Title: 1,3-Diaminopropane

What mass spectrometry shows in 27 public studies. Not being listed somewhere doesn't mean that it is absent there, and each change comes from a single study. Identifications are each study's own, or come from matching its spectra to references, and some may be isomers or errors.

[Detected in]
leaf (Lactuca sativa): 2 studies
cultured cells (Acinetobacter johnsonii): 1 study
cultured cells (Acinetobacter radioresistens): 1 study
whole animal (Aphaenogaster picea): 1 study
seedling (Arabidopsis thaliana): 1 study
shoot (Arabidopsis thaliana): 1 study
inflorescence (Arabidopsis thaliana): 1 study
leaf (Arabidopsis thaliana): 1 study
root (Arabidopsis thaliana): 1 study
hypocotyl explant (Brassica napus): 1 study
latex (Hevea brasiliensis): 1 study
saliva (Homo sapiens): 1 study
cecal contents (Mesocricetus auratus): 1 study
feces (Mus musculus): 1 study
feces (Mus musculus with Bacteroides acidifaciens): 1 study
feces (Mus musculus with Clostridia): 1 study
cecal contents (Mus musculus with Citrobacter portucalensis): 1 study
feces (Mus musculus with Citrobacter portucalensis): 1 study
urine (Mus musculus with Anaerostipes sp.): 1 study
urine (Mus musculus with Citrobacter portucalensis): 1 study
hypothalamus neurons (Mus musculus): 1 study
leaf (Oryza sativa): 1 study
grain (Oryza sativa): 1 study
rumen fluid (Ovis aries): 1 study
leaf (Panicum maximum): 1 study
leaf (Populus tremula x Populus tremuloides): 1 study
hippocampus (Rattus norvegicus): 1 study
cerebral cortex (Rattus norvegicus): 1 study
cultured cells (Salmonella enterica subsp. enterica serovar Typhimurium): 1 study
ovary (Solanum lycopersicum): 1 study
feces (Sus scrofa): 1 study
small intestine contents (microbial community with Mus musculus): 1 study
cecal contents (microbial community with Mus musculus): 1 study
feces (microbial community with Mus musculus): 1 study

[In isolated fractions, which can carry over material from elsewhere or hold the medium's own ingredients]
cultured cells, culture medium (Acinetobacter johnsonii): 1 study
cultured cells, culture medium (Acinetobacter radioresistens): 1 study

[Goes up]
cecal contents of adult male Swiss Webster mice | conventional microbiota vs germ-free | 14x (n=3)
cecal contents of adult male Swiss Webster mice | Citrobacter portucalensis mono-colonization vs germ-free | 38x (n=8)
cecal contents of germ-free BALB/c mice | fiber-rich vs fiber-free diet, both germ-free | quantified only in GF fiber-rich (n=4)
feces of germ-free C57BL/6 mice | Bacteroides acidifaciens colonization vs germ-free | 2.4x (n=4)
feces of adult male Swiss Webster mice | conventional microbiota vs germ-free | 8.6x (n=3)
feces of adult male Swiss Webster mice | Citrobacter portucalensis mono-colonization vs germ-free | 37x (n=8)

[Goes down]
cecal contents of adult C57BL/6 mice | streptomycin treatment vs untreated | quantified only in Cecum control (n=4)
Salmonella Typhimurium ATCC 14028 cells grown in Luria-Bertani medium | LPM virulence-inducing medium (4 h) vs LB rich medium | 4.1x (n=3)
Salmonella Typhimurium ATCC 14028 cells grown in Luria-Bertani medium | LPM virulence-inducing medium (20 h) vs LB rich medium | 9.4x (n=3)
Salmonella Typhimurium ATCC 14028 cells grown in Luria-Bertani medium | LPM 20 h vs LPM 4 h | 1.8x (n=3)
ovaries of Micro-Tom tomato plants | procera mutant vs wild type, 2 days after anthesis, no pollination | 1.7x (n=6)
lower small intestine contents of adult C57BL/6 mice | streptomycin treatment vs untreated | quantified only in SI control (n=4)